Zea mays ZEAMMB73_Zm00001d021901 (Stress-induced protein1)

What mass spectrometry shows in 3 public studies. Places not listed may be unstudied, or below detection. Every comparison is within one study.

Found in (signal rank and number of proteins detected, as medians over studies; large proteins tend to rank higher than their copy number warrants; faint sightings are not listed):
leaf (Zea mays with Bipolaris maydis)  rank 400 of 680 (1 study)
root  rank 1000 of 2200 (1 study)
callus  rank 860 of 1400 (1 study)

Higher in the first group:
callus induced from immature embryo (one month) vs immature embryo, in callus induced in culture from immature zygotic embryos of maize Tuxpeño VS-535 vs immature zygotic embryos of maize Tuxpeño VS-535: quantified only in Callus from immature (n=3)